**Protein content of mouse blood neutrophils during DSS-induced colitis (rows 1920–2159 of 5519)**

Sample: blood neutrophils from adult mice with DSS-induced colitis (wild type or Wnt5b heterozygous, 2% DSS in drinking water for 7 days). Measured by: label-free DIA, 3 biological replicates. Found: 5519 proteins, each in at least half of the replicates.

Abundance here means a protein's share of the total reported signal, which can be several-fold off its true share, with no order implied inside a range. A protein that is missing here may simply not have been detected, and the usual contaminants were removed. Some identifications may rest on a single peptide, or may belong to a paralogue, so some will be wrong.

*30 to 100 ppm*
  Acadvl
  Acot8
  Acox3
  Adam19
  Adissp
  Adk
  Agfg1
  Ahcyl2
  Aimp1
  Ankrd22
  Ap3m1
  Arhgap17
  Armc8
  Arpp19
  Art2b
  As3mt
  Aspscr1
  Atp2b4
  Atp5mj
  Atp6ap1
  Atp6v0a1
  Atp6v1f
  Bag6
  Bcl10
  Birc6
  Blvrb
  Bri3bp
  Btf3
  Casp8
  Cat
  Cbx1
  Ccm2
  Cd84
  Cdkn2d
  Ceacam10
  Celsr3
  Cert1
  Chmp1b2
  Ciao2a
  Clic4
  Cnot1
  Cnpy4
  Cops8
  Cpt2
  Cr1l
  Csf2rb
  Ctps1
  Ctps2
  Ctsa
  Cyb5a
  Cybc1
  Czib
  Ddt
  Dnaja1
  Dpf2
  Dr1
  Ehd4
  Eif4g2
  Eif5b
  Eipr1
  Eno3
  Erlin2
  Esyt2
  Etfdh
  Faf2
  Fam3c
  Fbxo6
  Fcho2
  Fhip2a
  Fkbp1a
  Fli1
  Fry
  Galc
  Gas7
  Gga1
  Grhpr
  Gripap1
  Grpel1
  Gtf2f1
  Hibch
  Hip1
  Hmgn5
  Hook3
  Hsdl1
  Hspa4l
  Htatip2
  Htra2
  Ifi35
  Il1rn
  Inpp4a
  Ints2
  Ipo7
  Irag2
  Itih5
  Itm2b
  Jak1
  Jpt1
  Lamtor4
  Lap3
  Larp1
  Larp4b
  Larp7
  Lgals9
  Lipe
  Lonp1
  Lxn
  Map2k2
  Mapkapk2
  Mcee
  Mcl1
  Metap1
  Mfsd10
  Milr1
  Mindy1
  Mov10
  Mri1
  Mrps26
  Msh6
  Mtmr9
  Mybbp1a
  Myo1c
  Ndufa10
  Ndufa13
  Ndufa8
  Ndufv1
  Nek9
  Nfyc
  Nin
  Nit1
  Nmi
  Nrbp1
  Nup155
  Oat
  Ogfr
  Osbp
  Osbpl8
  Ostc
  Pfkp
  Phpt1
  Pi4ka
  Pik3cg
  Pin4
  Polr2h
  Ppig
  Ppp1r9b
  Ppp2r1b
  Ppp3r1
  Ppp4c
  Preb
  Prkab1
  Prkacb
  Prpf38a
  Prpf40a
  Prpsap2
  Prune1
  Psd4
  Psph
  Pten
  Pym1
  Qdpr
  Rabif
  Ranbp2
  Rbm27
  Recql
  Rel
  Rfc2
  Rfc3
  Rfc5
  Rgs18
  Ripk3
  Rnasek
  Rnasel
  Rnf114
  Rpl37a
  Rps6ka5
  Rps6kb2
  Rragc
  Rufy1
  Sart3
  Sec23a
  Sec61a1
  Sema6c
  Sf3a2
  Sf3b5
  Sgpl1
  Sgta
  Shc1
  Siglec12
  Sla
  Slc39a8
  Snrpc
  Snx5
  Snx9
  Spag9
  Specc1
  Spi1
  Sptlc2
  Srp9
  Srrm1
  Srsf9
  Ssr3
  Stfa3
  Stk17b
  Strip1
  Suclg2
  Supt4h1a/Supt4h1b
  Supt5h
  Supt6h
  Syne2
  Tap1
  Tbc1d10b
  Tcof1
  Timm50
  Tkfc
  Tmco1
  Tnfaip2
  Tnfaip8
  Tnpo3
  Tpp1
  Tsg101
  Tsnax
  Tubb1
  Tubg1
  Twf1
  Ube2d1
  Ublcp1
  Ubxn1
  Ubxn7
  Unk
  Vamp3
  Vbp1
  Vps26a
  Wars1
  Wbp11
  Wdr37
  Xab2
  Ythdf3
  Zcchc8
  Znf638
  Znf787